# FIP1L1 (Factor interacting with PAPOLA and CPSF1), Bos taurus

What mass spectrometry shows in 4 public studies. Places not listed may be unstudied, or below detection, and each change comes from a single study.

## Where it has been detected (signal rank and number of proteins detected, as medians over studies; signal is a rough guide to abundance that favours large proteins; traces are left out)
- testis; no. 1300 of 4400 (1 study)
- MDBK cells; no. 2000 of 3100 (1 study)
- MDBK cells (Bos taurus with Caprine alphaherpesvirus 1); no. 2000 of 3100 (1 study)
- myoblasts; no. 3200 of 4800 (1 study)

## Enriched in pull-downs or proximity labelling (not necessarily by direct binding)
- anti-alpha4s pull-down vs OX8 control antibody pull-down, in immunoprecipitates from bovine testis: 7.3-fold (n=4)